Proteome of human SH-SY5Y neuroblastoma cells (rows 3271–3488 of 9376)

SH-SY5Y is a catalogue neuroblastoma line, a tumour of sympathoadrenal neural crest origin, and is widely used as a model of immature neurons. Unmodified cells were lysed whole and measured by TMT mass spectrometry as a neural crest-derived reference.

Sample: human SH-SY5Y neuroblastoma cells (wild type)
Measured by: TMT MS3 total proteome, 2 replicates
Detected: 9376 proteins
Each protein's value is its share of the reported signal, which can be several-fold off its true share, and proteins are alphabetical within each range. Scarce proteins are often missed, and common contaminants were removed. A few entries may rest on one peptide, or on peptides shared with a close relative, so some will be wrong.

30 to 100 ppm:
Gene name	Accession
ABCB6	Q9NP58
ABCB7	O75027
ACBD7	Q8N6N7
AFAP1	Q8N556
AGO4	Q9HCK5
AKR7A2	O43488
ANKMY2	Q8IV38
ANKS4B	Q8N8V4
ANXA7	P20073
ARHGAP26	Q9UNA1
ARL6IP1	Q15041
ARPIN	Q7Z6K5
ASCC1	Q8N9N2
ATL1	Q8WXF7
ATR	Q13535
ATXN3	P54252
AVL9	Q8NBF6
BIN1	O00499
BOD1	Q96IK1
BPGM	P07738
BRK1	Q8WUW1
C19orf47	Q8N9M1
C4A	P0C0L4
CAMK1D	Q8IU85
CAMSAP3	Q9P1Y5
CAND2	O75155
CAPN7	Q9Y6W3
CAPNS1	P04632
CASTOR2	A6NHX0
CCDC137	Q6PK04
CCM2	Q9BSQ5
CCNB1	P14635
CENPB	P07199
CEP43	O95684
CETN2	P41208
CETN3	O15182
CIAO1	O76071
CMPK1	P30085
COG4	Q9H9E3
COG7	P83436
COPZ1	P61923
CPNE2	Q96FN4
CPOX	P36551
CPSF4	O95639
CREBBP	Q92793
CRIPT	Q9P021
CSNK2A2	P19784
CSTF1	Q05048
DDX31	Q9H8H2
DHCR7	Q9UBM7
DICER1	Q9UPY3
DIMT1	Q9UNQ2
DLG2	Q15700
DNPEP	Q9ULA0
DNPH1	O43598
DNTTIP1	Q9H147
DOCK11	Q5JSL3
DPF2	Q92785
DRAP1	Q14919
DRG1	Q9Y295
DTD1	Q8TEA8
DUSP23	Q9BVJ7
DYNC2H1	Q8NCM8
EIF2AK4	Q9P2K8
EIF4EBP1	Q13541
EMC8	O43402
EPHA2	P29317
FAR1	Q8WVX9
FRYL	O94915
FSAF1	Q8NDD1
GCC1	Q96CN9
GEMIN8	Q9NWZ8
GK	P32189
GLRX5	Q86SX6
GMDS	O60547
GMPR2	Q9P2T1
GNG4	P50150
GOPC	Q9HD26
GSTK1	Q9Y2Q3
HIRIP3	Q9BW71
HMGN4	O00479
IFT81	Q8WYA0
IKBIP	Q70UQ0
ILK	Q13418
IMP3	Q9NV31
INPP5B	P32019
INPP5K	Q9BT40
INTS14	Q96SY0
JMJD6	Q6NYC1
KIF15	Q9NS87
KIF23	Q02241
LENG8	Q96PV6
LMBRD2	Q68DH5
LSAMP	Q13449
LYPLA1	O75608
LYPLAL1	Q5VWZ2
MAP7D3	Q8IWC1
MAPK1	P28482
MARF1	Q9Y4F3
MBLAC2	Q68D91
MCCC1	Q96RQ3
MCM3AP	O60318
MED8	Q96G25
MIA2	Q96PC5
MIPEP	Q99797
MPDZ	O75970
MRPS10	P82664
MRPS25	P82663
MRPS6	P82932
MTA3	Q9BTC8
MTIF3	Q9H2K0
MYO1D	O94832
NCAPG2	Q86XI2
NDRG3	Q9UGV2
NDUFA8	P51970
NDUFA9	Q16795
NEO1	Q92859
NEPRO	Q6NW34
NIP7	Q9Y221
NMRAL1	Q9HBL8
NOA1	Q8NC60
NSRP1	Q9H0G5
NUDT11	Q96G61
NUDT12	Q9BQG2
NUDT19	A8MXV4
NUDT9	Q9BW91
ODF2	Q5BJF6
OGFOD1	Q8N543
PAXBP1	Q9Y5B6
PBX3	P40426
PCIF1	Q9H4Z3
PDCD6	O75340
PDCL	Q13371
PDE4DIP	Q5VU43
PEX1	O43933
PGRMC2	O15173
PHF21A	Q96BD5
PI4K2A	Q9BTU6
PITHD1	Q9GZP4
PLEKHO1	Q53GL0
PMS1	P54277
POFUT2	Q9Y2G5
PPOX	P50336
PPP3CB	P16298
PPP3R1	P63098
PRKCE	Q02156
PRPF38A	Q8NAV1
PRPF40B	Q6NWY9
PRR12	Q9ULL5
RAB21	Q9UL25
RAB6B	Q9NRW1
RAB6C	Q9H0N0
RABL3	Q5HYI8
RAI1	Q7Z5J4
RBM3	P98179
RIC8A	Q9NPQ8
RING1	Q06587
RIOX1	Q9H6W3
RP2	O75695
RPA2	P15927
RSBN1	Q5VWQ0
RSRC1	Q96IZ7
RUFY2	Q8WXA3
SAAL1	Q96ER3
SCG2	P13521
SDC2	P34741
SEC24A	O95486
SEC24D	O94855
SELENOF	O60613
SETMAR	Q53H47
SH3BP1	Q9Y3L3
SHOC2	Q9UQ13
SLC25A4	P12235
SLC27A4	Q6P1M0
SLC38A10	Q9HBR0
SLC4A1AP	Q9BWU0
SLX9	Q9NSI2
SNAPC4	Q5SXM2
SNX5	Q9Y5X3
SRCAP	Q6ZRS2
ST7	Q9NRC1
STAM2	O75886
STBD1	O95210
STX12	Q86Y82
STXBP3	O00186
SYNJ1	O43426
TACC2	O95359
TACC3	Q9Y6A5
TAF10	Q12962
TCEAL1	Q15170
TCF20	Q9UGU0
THOC6	Q86W42
TIMELESS	Q9UNS1
TLK2	Q86UE8
TMED7	Q9Y3B3
TMEM263	Q8WUH6
TMTC3	Q6ZXV5
TNPO2	O14787
TOP3B	O95985
TOPBP1	Q92547
TRAFD1	O14545
TRIP10	Q15642
TRIP4	Q15650
TTI2	Q6NXR4
TWIST1	Q15672
TXN2	Q99757
UBR3	Q6ZT12
UBXN4	Q92575
URI1	O94763
USP34	Q70CQ2
UTP3	Q9NQZ2
YES1	P07947
ZEB1	P37275
ZFYVE1	Q9HBF4
ZNF292	O60281
ZNF512B	Q96KM6
ZNRD2	O60232
ZZEF1	O43149